== SAUSA300_2259, Putative transcriptional regulator, Staphylococcus aureus ==

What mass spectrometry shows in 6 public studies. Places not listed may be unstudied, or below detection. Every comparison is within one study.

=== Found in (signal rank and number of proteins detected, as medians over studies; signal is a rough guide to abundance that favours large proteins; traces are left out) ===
cultured cells: #500 of 1400 (6 studies, 340 to 540)

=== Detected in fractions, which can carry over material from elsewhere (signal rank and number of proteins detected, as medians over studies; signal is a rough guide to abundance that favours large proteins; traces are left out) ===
cultured cells, culture medium: #180 of 1400 (1 study)

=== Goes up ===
Staphylococcus aureus USA300 Lac (JE2) cells | 6 µM L15 (5 h) vs DMSO | 3.3x (n=4)
secreted proteins from Staphylococcus aureus USA300 LAC cultures grown in TSB | 6 h vs 3 h of growth | 2.4x (n=4)
secreted proteins from Staphylococcus aureus USA300 LAC cultures grown in TSB | 16 h vs 3 h of growth | 1.6x (n=4)
Staphylococcus aureus JE2 (MRSA) cultures grown on agar | growth in milk vs growth on BHI | 2.3x (n=5)
Staphylococcus aureus JE2 (MRSA) cultures grown on agar | growth in milk vs growth on bovine serum | 4.8x (n=5)

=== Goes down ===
Staphylococcus aureus JE2 (MRSA) cultures grown on agar | growth on bovine serum vs growth on BHI | 1.9x (n=5)